SAR1B, Small COPII coat GTPase SAR1B, Bos taurus

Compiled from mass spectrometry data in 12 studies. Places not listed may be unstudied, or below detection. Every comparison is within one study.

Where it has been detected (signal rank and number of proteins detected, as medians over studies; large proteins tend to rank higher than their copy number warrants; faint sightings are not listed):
  longissimus thoracis muscle; rank 340 of 600 (1 study)
  milk somatic cells; rank 580 of 1500 (1 study)
  granulosa cells; rank 970 of 4100 (1 study)
  skeletal muscle; rank 530 of 940 (1 study)
  myoblasts; rank 1300 of 4800 (1 study)
  sperm; rank 1200 of 2000 (2 studies, 990 to 1400)
  kidney; rank 2200 of 5200 (1 study)
  rumen epithelium; rank 1800 of 3000 (1 study)
  anterior pituitary; rank 2100 of 3800 (1 study)
  MDBK cells; rank 2000 of 3100 (1 study)
  MDBK cells (Bos taurus with Caprine alphaherpesvirus 1); rank 2000 of 3100 (1 study)
  submandibular gland; rank 2100 of 3100 (1 study)

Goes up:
  primary bovine myoblast lines derived from skeletal muscle and expanded in culture | conventional differentiation medium vs undifferentiated myoblasts in myoblast medium | 1.4× (n=2)